DG 34:5

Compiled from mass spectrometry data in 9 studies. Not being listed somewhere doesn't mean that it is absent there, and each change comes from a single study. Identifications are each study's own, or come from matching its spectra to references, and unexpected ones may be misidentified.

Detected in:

• blood plasma (Homo sapiens) [2 studies]
• eggs (Aedes albopictus) [1 study]
• liver (Mus musculus) [1 study]
• epididymal adipose tissue (Mus musculus) [1 study]
• kidney (Mus musculus) [1 study]
• inguinal adipose tissue (Mus musculus) [1 study]
• perigonadal adipose tissue (Mus musculus) [1 study]
• blood plasma (Rattus norvegicus) [1 study]
• distal colon (Rattus norvegicus) [1 study]
• colon (Rattus norvegicus) [1 study]
• intestinal neoplasm (Rattus norvegicus) [1 study]

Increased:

• fish oil vs no fish oil, both with AOM, in colon of rats: 4.2-fold (n=3)
• fish oil vs no fish oil, without tumor, in distal colon of rats: 4.4-fold (n=3)
• fish oil vs no fish oil, with tumor, in distal colon of rats: 8.5-fold (n=3)